## Microtubule associated monooxygenase, calponin and LIM domain containing 2 (MICAL2), Canis lupus

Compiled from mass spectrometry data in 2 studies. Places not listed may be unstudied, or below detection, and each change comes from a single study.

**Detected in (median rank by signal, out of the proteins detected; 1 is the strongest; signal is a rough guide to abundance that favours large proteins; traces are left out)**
endothelial colony-forming cells	#3000 of 7200 (1 study)

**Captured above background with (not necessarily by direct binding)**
claudin 1 pull-down vs GFP alone [anti-GFP pull-downs from MDCK-C7 cells expressing tagged human claudins or GFP]: 2.1-fold (n=4)
claudin 2 pull-down vs GFP alone [anti-GFP pull-downs from MDCK-C7 cells expressing tagged human claudins or GFP]: 2.1-fold (n=4)
claudin 5 pull-down vs GFP alone [anti-GFP pull-downs from MDCK-C7 cells expressing tagged human claudins or GFP]: 2.1-fold (n=4)